== RDX (Radixin) in Homo sapiens (entries 1 to 299 of 1197) ==

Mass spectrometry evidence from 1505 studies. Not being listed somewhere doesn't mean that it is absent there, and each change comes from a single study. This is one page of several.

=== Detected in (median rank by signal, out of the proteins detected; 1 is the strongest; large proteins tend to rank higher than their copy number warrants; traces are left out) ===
- cultured adipocytes; rank 25 of 6000 (1 study)
- cholangiocytes; rank 29 of 7500 (1 study)
- lymphoma cell lines; rank 46 of 9100 (1 study)
- trophectoderm-like cells; rank 59 of 8600 (1 study)
- kidney tubules; rank 46 of 5000 (1 study)
- granulosa cells; rank 43 of 4000 (4 studies, 30 to 78)
- gingival fibroblasts (Homo sapiens with Human alphaherpesvirus 1); rank 52 of 5200 (1 study)
- ReN-derived astrocytes; rank 36 of 2300 (1 study)
- EA.hy926 cells; rank 68 of 7900 (2 studies, 42 to 94)
- PSN1 cells; rank 77 of 8900 (1 study)
- CD4+ T cells; rank 76 of 7700 (3 studies, 25 to 210)
- brain microvascular endothelial cells; rank 62 of 4900 (5 studies, 51 to 95)
- NCI-H660 cells; rank 97 of 9500 (1 study)
- astrocytes; rank 63 of 4000 (3 studies, 20 to 610)
- hESC-derived organoids; rank 87 of 7200 (1 study)
- HFFF-TERT fibroblasts (Homo sapiens with Vaccinia virus); rank 88 of 6900 (2 studies, 87 to 90)
- HFFF-TERT fibroblasts; rank 90 of 6900 (2 studies, 89 to 92)
- LS1034 cells; rank 100 of 7900 (1 study)
- HLE-B3 cells; rank 83 of 4600 (1 study)
- BJ-5ta cells; rank 99 of 6400 (1 study)
- fibroblasts (Homo sapiens with human cytomegalovirus); rank 100 of 6600 (1 study)
- THP-1 macrophages (Homo sapiens with Vaccinia virus); rank 120 of 7200 (1 study)
- pheochromocytoma cells; rank 83 of 3600 (1 study)
- head and neck squamous cell carcinoma tumor; rank 140 of 9200 (1 study)
- occipital artery; rank 110 of 4200 (1 study)
- breast milk; rank 15 of 78 (1 study)
- HEL cells; rank 130 of 5500 (1 study)
- temporal artery; rank 120 of 4200 (1 study)
- CHLA-266 cells; rank 93 of 2700 (1 study)
- pluripotent stem cells; rank 140 of 5600 (1 study)
- iPSC-derived astrocytes (Homo sapiens with JC polyomavirus); rank 170 of 7600 (1 study)
- bronchial epithelial cells (Homo sapiens with Severe acute respiratory syndrome coronavirus 2); rank 160 of 5400 (1 study)
- mammary epithelial and breast cancer cell lines; rank 140 of 4300 (1 study)
- stem cell-derived islets; rank 150 of 4700 (1 study)
- blood neutrophils; rank 140 of 4000 (6 studies, 67 to 2300)
- thoracic aorta; rank 180 of 6800 (1 study)
- WM239A cells; rank 190 of 7200 (1 study)
- bronchial epithelial cells (Homo sapiens with Severe acute respiratory syndrome-related coronavirus); rank 170 of 5400 (1 study)
- Huh1 cells; rank 180 of 5900 (2 studies, 180 to 190)
- bile; rank 110 of 2000 (2 studies, 100 to 120)
- Mast97 cells; rank 230 of 8700 (1 study)
- pancreatic β-like cell spheroids; rank 120 of 2400 (1 study)
- pancreatic cancer cell lines; rank 150 of 3500 (1 study)
- bone marrow stromal cells; rank 140 of 2800 (2 studies, 21 to 270)
- iPSC-derived astrocytes; rank 220 of 6800 (4 studies, 93 to 720)
- stem cell-derived cerebral organoids; rank 200 of 5600 (1 study)
- luminal progenitor cells; rank 220 of 5800 (1 study)
- TIG-3 cells; rank 230 of 6700 (1 study)
- primary hepatocytes; rank 200 of 4900 (3 studies, 180 to 790)
- BJ fibroblasts; rank 150 of 2500 (1 study)
- SiHa cells; rank 110 of 1400 (1 study)
- pericytes; rank 240 of 6500 (1 study)
- embryoid bodies; rank 250 of 7200 (1 study)
- adrenal gland; rank 240 of 6300 (3 studies, 200 to 260)
- iPSC-derived neuronal cells; rank 280 of 7600 (1 study)
- platelets; rank 200 of 3500 (4 studies, 23 to 810)
- ARPE-19 cells; rank 280 of 6600 (2 studies, 28 to 540)
- U251 cells; rank 260 of 5400 (3 studies, 130 to 340)
- DAOY cells; rank 270 of 5900 (2 studies, 17 to 530)
- KCNR cells; rank 330 of 8700 (1 study)
- umbilical vein endothelial cells; rank 230 of 4100 (6 studies, 20 to 1200)
- A549-hACE2 cells (Homo sapiens with Severe acute respiratory syndrome coronavirus 2); rank 300 of 6700 (1 study)
- NCI-H1568 cells; rank 310 of 7200 (1 study)
- retinal pigment epithelium; rank 310 of 7100 (1 study)
- MAST109 cells; rank 350 of 8700 (1 study)
- HFFF2 cells; rank 300 of 6700 (1 study)
- iPSC-derived neural cells; rank 340 of 8300 (1 study)
- endothelial cells; rank 250 of 4300 (1 study)
- A549-hACE2 cells; rank 320 of 6700 (1 study)
- cortical organoids; rank 270 of 4800 (5 studies, 230 to 1200)
- pericytes (Homo sapiens with Severe acute respiratory syndrome coronavirus 2); rank 320 of 6500 (1 study)
- pericytes (Homo sapiens with Human immunodeficiency virus 1 with Severe acute respiratory syndrome coronavirus 2); rank 330 of 6500 (1 study)
- Huh7 cells (Homo sapiens with SARS coronavirus); rank 330 of 6500 (1 study)
- renal proximal tubular epithelial cells (Homo sapiens with BK polyomavirus); rank 350 of 7500 (1 study)
- medulla oblongata; rank 220 of 2900 (1 study)
- Ewing sarcoma cells; rank 350 of 7300 (1 study)
- seminal vesicle; rank 180 of 1800 (1 study)
- SEM cells; rank 380 of 8100 (1 study)
- MFM223 and MDA-MB-231 cells; rank 350 of 6900 (1 study)
- SW1990 cells; rank 350 of 7000 (1 study)
- Huh7 cells (Homo sapiens with Severe acute respiratory syndrome coronavirus 2); rank 320 of 5900 (2 studies, 200 to 450)
- A549-ACE2 cells (Homo sapiens with Severe acute respiratory syndrome coronavirus 2); rank 320 of 5700 (3 studies, 140 to 940)
- renal proximal tubular epithelial cells; rank 370 of 7500 (1 study)
- A673 cells; rank 340 of 5900 (2 studies, 250 to 430)
- 3D intestinal model; rank 140 of 1100 (1 study)
- differentiated neural progenitor cells; rank 340 of 5900 (1 study)
- aortic endothelial cells; rank 350 of 6100 (2 studies, 75 to 620)
- A2780 cells; rank 350 of 6100 (4 studies, 85 to 1500)
- MCF7 and T47D cells; rank 390 of 7400 (1 study)
- Caco-2 cells (Homo sapiens with Severe acute respiratory syndrome coronavirus 2); rank 330 of 5100 (4 studies, 220 to 430)
- A549-ACE2 cells; rank 350 of 5700 (3 studies, 170 to 930)
- MCF7 cells; rank 320 of 4600 (33 studies, middle half 160 to 450)
- HFFF2 cells (Homo sapiens with Human betaherpesvirus 5); rank 390 of 6800 (1 study)
- Panc 10.05 cells; rank 350 of 5500 (1 study)
- HK-2 cells; rank 320 of 4600 (2 studies, 58 to 590)
- iPSC-derived cortical neurons; rank 360 of 5500 (2 studies, 140 to 580)
- A549 cells; rank 380 of 6200 (33 studies, middle half 290 to 670)
- GSC456 glioblastoma stem cells; rank 400 of 7000 (1 study)
- NT2 cells; rank 380 of 6100 (2 studies, 67 to 700)
- Ewing sarcoma xenograft tumors (Homo sapiens with Mus musculus); rank 370 of 5600 (1 study)
- dermal microvascular endothelial cells; rank 400 of 6700 (2 studies, 44 to 760)
- cancer-associated fibroblasts; rank 410 of 6700 (2 studies, 120 to 690)
- urothelial cells; rank 430 of 7500 (1 study)
- urothelial cells (Homo sapiens with BK polyomavirus); rank 430 of 7500 (1 study)
- bone marrow stromal stem cells; rank 310 of 3700 (1 study)
- MD55A3 cells; rank 450 of 7700 (1 study)
- A549 cells (Homo sapiens with Simian adenovirus Y25 with Severe acute respiratory syndrome coronavirus 2); rank 410 of 6400 (1 study)
- ovarian clear cell carcinoma cells; rank 410 of 6100 (1 study)
- ABC-1 cells; rank 300 of 3300 (1 study)
- Flp-In T-REx 293 cells; rank 480 of 8300 (1 study)
- tumor pericytes; rank 390 of 5600 (1 study)
- MRC-5 cells (Homo sapiens with Simian adenovirus Y25 with Severe acute respiratory syndrome coronavirus 2); rank 400 of 5900 (1 study)
- cerebral organoids; rank 390 of 5400 (9 studies, middle half 320 to 670)
- cardiac organoids; rank 390 of 5200 (2 studies, 63 to 710)
- 3D intestinal model (Homo sapiens with Entamoeba histolytica); rank 190 of 1200 (1 study)
- glioblastoma tumor; rank 300 of 3100 (1 study)
- pancreatic neuroendocrine neoplasm; rank 450 of 7000 (1 study)
- anus; rank 270 of 2600 (1 study)
- low-grade serous ovarian cancer cells; rank 320 of 3400 (1 study)
- iPSC-derived retinal pigment epithelium; rank 480 of 7600 (1 study)
- JeKo-1 cells; rank 410 of 5500 (1 study)
- HFFF-TERT fibroblasts (Homo sapiens with human cytomegalovirus); rank 420 of 5800 (1 study)
- mesangial cells; rank 460 of 6800 (1 study)
- bronchial epithelial cells; rank 340 of 3700 (3 studies, 160 to 1400)
- OVCAR-3 cells; rank 480 of 7300 (3 studies, 45 to 2100)
- soleus muscle; rank 390 of 4700 (2 studies, 280 to 500)
- BT-20 cells; rank 450 of 6000 (2 studies, 310 to 580)
- SW1463 cells; rank 540 of 8600 (1 study)
- internal thoracic artery endothelial cells; rank 320 of 3000 (1 study)
- thyroid; rank 260 of 1900 (3 studies, 210 to 1100)
- 3D bone model; rank 340 of 3300 (1 study)
- HCCLM3 cells; rank 450 of 5800 (1 study)
- pleura; rank 440 of 5500 (1 study)
- SNU-423 cells; rank 480 of 6600 (1 study)
- BT-549 cells; rank 460 of 5900 (4 studies, 84 to 1000)
- synovial membrane; rank 500 of 7000 (1 study)
- BT12 cells; rank 290 of 2400 (1 study)
- kidney endothelial cells; rank 550 of 8500 (1 study)
- Huh7 cells; rank 490 of 6500 (14 studies, middle half 260 to 770)
- glioblastoma; rank 360 of 3400 (8 studies, middle half 260 to 530)
- kidney cortex; rank 420 of 4600 (2 studies, 350 to 480)
- entorhinal cortex; rank 420 of 4800 (1 study)
- HaCaT cells (Homo sapiens with Human alphaherpesvirus 1); rank 460 of 5800 (1 study)
- naive pluripotent stem cells; rank 400 of 4300 (1 study)
- CA1 region of hippocampus; rank 450 of 5300 (1 study)
- glomeruli; rank 360 of 3400 (2 studies, 300 to 420)
- Huh-7 Lunet cells; rank 320 of 2700 (1 study)
- fibroblasts (Homo sapiens with Murine respirovirus); rank 530 of 7300 (1 study)
- tumor; rank 500 of 6200 (1 study)
- adrenal medulla; rank 310 of 2400 (1 study)
- perirhinal cortex; rank 450 of 4900 (1 study)
- osteosarcoma cells; rank 540 of 7100 (1 study)
- chorionic villi; rank 250 of 1500 (1 study)
- lung endothelial cells; rank 590 of 8500 (1 study)
- SCC61 cells; rank 370 of 3300 (1 study)
- cardiac endothelial cells; rank 590 of 8400 (1 study)
- 1BR3-hTERT cells; rank 570 of 7400 (1 study)
- uterine fluid; rank 330 of 2400 (1 study)
- osteoblasts; rank 560 of 7100 (1 study)
- heart; rank 350 of 2800 (5 studies, 100 to 930)
- appendix; rank 300 of 2000 (1 study)
- iPSC-derived myoblasts; rank 520 of 5700 (1 study)
- metastatic pancreatic ductal adenocarcinoma tumor; rank 570 of 7000 (1 study)
- SW480 cells; rank 550 of 6500 (9 studies, middle half 340 to 1100)
- HCA2 fibroblasts; rank 300 of 2000 (1 study)
- midbrain organoids; rank 450 of 4400 (2 studies, 330 to 580)
- myoblasts (Homo sapiens with Zika virus); rank 400 of 3300 (1 study)
- myoblasts; rank 360 of 2700 (2 studies, 320 to 390)
- RD cells; rank 610 of 7700 (2 studies, 74 to 1100)
- brain endothelial cells; rank 640 of 8500 (1 study)
- A549 cells (Homo sapiens with Human adenovirus C serotype 5); rank 520 of 5600 (1 study)
- PANC-1 cells; rank 510 of 5300 (9 studies, middle half 59 to 520)
- C-33 A cells; rank 260 of 1400 (1 study)
- liver endothelial cells; rank 650 of 8400 (1 study)
- endothelial colony forming cells; rank 650 of 8300 (1 study)
- AC16 cells (Homo sapiens with Severe acute respiratory syndrome coronavirus 2); rank 470 of 4400 (1 study)
- stem cell-derived cardiomyocyte aggregates; rank 450 of 4000 (1 study)
- HK-2 cells (Homo sapiens with Severe acute respiratory syndrome coronavirus 2); rank 480 of 4300 (1 study)
- dermal lymphatic endothelial cells; rank 490 of 4600 (1 study)
- OKF6/TERT1 cells; rank 470 of 4100 (1 study)
- MCF7-TR cells; rank 260 of 1300 (1 study)
- MRC-5 cells; rank 500 of 4700 (2 studies, 400 to 600)
- RERF-LC-KJ cells; rank 420 of 3300 (1 study)
- neuroblastoma cells; rank 350 of 2300 (2 studies, 340 to 360)
- hTERT RPE-1 cells; rank 620 of 7100 (3 studies, 380 to 1200)
- WI-38 cells; rank 370 of 2500 (1 study)
- LGG275 astrocytoma cells; rank 540 of 5300 (1 study)
- A549 cells (Homo sapiens with Severe acute respiratory syndrome coronavirus 2); rank 480 of 4100 (4 studies, 340 to 1100)
- valve interstitial cells; rank 660 of 7600 (1 study)
- SW480 and SW620 cells; rank 460 of 3700 (1 study)
- HMC3 cells; rank 680 of 8100 (2 studies, 330 to 1000)
- UPMM3 cells; rank 430 of 3200 (1 study)
- Hep3B2.1-7 cells; rank 630 of 6600 (1 study)
- HUVEC; rank 610 of 6300 (6 studies, 31 to 1400)
- cancer cell lines; rank 650 of 6900 (2 studies, 600 to 690)
- white matter; rank 350 of 2000 (6 studies, 270 to 940)
- choroid plexus organoids; rank 630 of 6300 (1 study)
- A549 cells (Homo sapiens with Influenza A virus); rank 670 of 7100 (4 studies, 490 to 880)
- T24 cells; rank 600 of 5700 (3 studies, 43 to 710)
- Tig120 fibroblasts; rank 470 of 3500 (1 study)
- prefrontal cortex; rank 570 of 5100 (2 studies, 380 to 760)
- SK-N-SH cells (Homo sapiens with Severe acute respiratory syndrome coronavirus 2); rank 550 of 4600 (1 study)
- blood outgrowth endothelial cells; rank 740 of 8300 (1 study)
- VCaP cells; rank 680 of 7100 (1 study)
- hepatocyte-like cells; rank 460 of 3300 (1 study)
- Caco-2 cells; rank 560 of 4900 (6 studies, 240 to 1200)
- Ishikawa cells; rank 590 of 5400 (2 studies, 110 to 1100)
- kidney tubulointerstitium; rank 670 of 6800 (1 study)
- DU145 cells; rank 640 of 6200 (2 studies, 590 to 690)
- iPSC-derived macrophages; rank 550 of 4500 (4 studies, 41 to 1000)
- right atrium; rank 590 of 5200 (2 studies, 410 to 770)
- SaOS-2 cells; rank 680 of 7000 (1 study)
- liver sinusoidal endothelial cells; rank 680 of 6800 (1 study)
- brainstem; rank 520 of 4000 (1 study)
- NCI-H23 cells; rank 610 of 5400 (2 studies, 54 to 1200)
- GAMG cells; rank 700 of 7000 (2 studies, 630 to 760)
- proximal tubular epithelial cells; rank 660 of 6400 (1 study)
- AC16 cells; rank 670 of 6500 (2 studies, 190 to 1200)
- placenta barrier model; rank 700 of 7000 (1 study)
- kidney tubular epithelial cells; rank 800 of 9200 (1 study)
- HUVEC-CS cells; rank 640 of 5900 (1 study)
- neuroepithelial stem cells; rank 480 of 3200 (1 study)
- H1299 cells; rank 720 of 7300 (3 studies, 93 to 1200)
- placenta; rank 380 of 2100 (2 studies, 93 to 670)
- dorsolateral prefrontal cortex; rank 450 of 2800 (1 study)
- SNU-387 cells; rank 670 of 6300 (2 studies, 76 to 1300)
- SKOV3-IP1 cells; rank 670 of 6300 (1 study)
- SCC-25 cells; rank 480 of 3300 (1 study)
- meibomian gland carcinoma cells; rank 520 of 3800 (1 study)
- coronary artery endothelial cells; rank 540 of 3900 (4 studies, 140 to 790)
- PNT1A cells; rank 630 of 5300 (1 study)
- neural stem cell spheroids; rank 450 of 2600 (1 study)
- SK-OV-3 cells; rank 540 of 3900 (5 studies, 340 to 1100)
- Huh7 cells (Homo sapiens with MERS coronavirus); rank 720 of 6900 (1 study)
- bone marrow mesenchymal stem cells; rank 550 of 4000 (3 studies, 530 to 960)
- iPS cells; rank 510 of 3400 (5 studies, 53 to 860)
- podocytes; rank 450 of 2700 (2 studies, 450 to 460)
- red blood cells; rank 240 of 760 (5 studies, 120 to 340)
- dermal fibroblasts; rank 650 of 5300 (10 studies, middle half 100 to 780)
- pluripotent stem cell-derived neurons; rank 560 of 4100 (1 study)
- A549 cells (Homo sapiens with Influenza B virus); rank 640 of 5300 (1 study)
- myotubes; rank 520 of 3500 (2 studies, 280 to 760)
- occipital cortex; rank 550 of 3800 (1 study)
- EGI-1 cells; rank 680 of 5800 (1 study)
- neural progenitor cells; rank 560 of 4000 (6 studies, 140 to 870)
- NB1 cells; rank 810 of 8300 (2 studies, 120 to 1500)
- iPSC-derived microglia; rank 620 of 4800 (4 studies, 12 to 1400)
- induced pluripotent stem cells; rank 760 of 7200 (19 studies, middle half 620 to 1500)
- OECM-1 cells; rank 730 of 6700 (1 study)
- bronchoalveolar lavage fluid; rank 380 of 1800 (5 studies, 46 to 2100)
- BLM cells; rank 790 of 7700 (1 study)
- astrocytes (Homo sapiens with Severe acute respiratory syndrome coronavirus 2); rank 670 of 5600 (1 study)
- Merkel cell carcinoma xenograft tumor (Homo sapiens with Mus musculus); rank 930 of 11000 (1 study)
- COR-L24 cells; rank 830 of 8500 (1 study)
- liver; rank 620 of 4700 (21 studies, middle half 380 to 920)
- hippocampus; rank 590 of 4100 (4 studies, 380 to 900)
- Hs68 cells; rank 310 of 1200 (1 study)
- HPNE cells; rank 650 of 4900 (1 study)
- SQ20B cells; rank 530 of 3200 (1 study)
- NCI-H1650 cells; rank 540 of 3300 (1 study)
- lentoid bodies; rank 870 of 8700 (1 study)
- A1847 cells; rank 620 of 4400 (1 study)
- parietal cortex; rank 570 of 3700 (1 study)
- HEK293A cells; rank 620 of 4400 (1 study)
- LNCaP cells; rank 660 of 5000 (8 studies, middle half 450 to 920)
- ERα-CALUX cells; rank 640 of 4700 (1 study)
- 293T cells (Homo sapiens with Severe acute respiratory syndrome coronavirus 2); rank 810 of 7600 (1 study)
- lung microvascular endothelial cells; rank 630 of 4600 (1 study)
- giant cell tumor of bone cells; rank 790 of 7000 (1 study)
- endometrium; rank 590 of 4000 (1 study)
- testis; rank 590 of 3900 (2 studies, 430 to 740)
- SU-DIPGXIII cells; rank 480 of 2600 (1 study)
- HSC-6 cells; rank 540 of 3200 (1 study)
- intermediate monocytes; rank 610 of 4100 (1 study)
- prostate cancer cells; rank 800 of 7100 (3 studies, 250 to 3300)
- cervical squamous cell carcinoma cells; rank 760 of 6300 (1 study)
- WPMY-1 cells; rank 530 of 3100 (1 study)
- SH-SY5Y cells; rank 820 of 7300 (14 studies, middle half 510 to 840)
- frontal lobe; rank 520 of 3000 (1 study)
- glioma stem cells; rank 800 of 7000 (3 studies, 270 to 820)
- PC-3 and PC-3M cells; rank 500 of 2600 (1 study)
- UM-UC-3 cells; rank 620 of 4100 (2 studies, 440 to 810)
- Hs 578T cells; rank 730 of 5600 (2 studies, 590 to 860)
- mesenchymal stem cells; rank 770 of 6300 (3 studies, 530 to 920)
- telencephalic organoids; rank 750 of 5900 (1 study)
- H441 cells; rank 850 of 7600 (3 studies, 820 to 920)
- pancreatic duct-like organoids; rank 700 of 5200 (2 studies, 460 to 950)
- NCI-H838 cells; rank 550 of 3100 (1 study)
- high-grade glioma; rank 580 of 3500 (2 studies, 420 to 730)
- MKL-1 cells (Homo sapiens with Merkel cell polyomavirus); rank 610 of 3900 (1 study)
- KBM-7 cells; rank 850 of 7500 (1 study)
- UMRC-2 cells; rank 480 of 2400 (1 study)
- iPSC-derived cardiomyocytes; rank 670 of 4600 (8 studies, middle half 500 to 770)
- blood serum; rank 270 of 750 (2 studies, 93 to 450)
- BT-474 cells; rank 760 of 5800 (4 studies, 140 to 3800)
- trophoblast stem cells; rank 720 of 5200 (2 studies)
- HAP1 cells; rank 840 of 7000 (12 studies, middle half 560 to 1300)
- MIA PaCa-2 cells; rank 720 of 5100 (13 studies, middle half 400 to 920)
- fibroblasts; rank 760 of 5700 (6 studies, 96 to 830)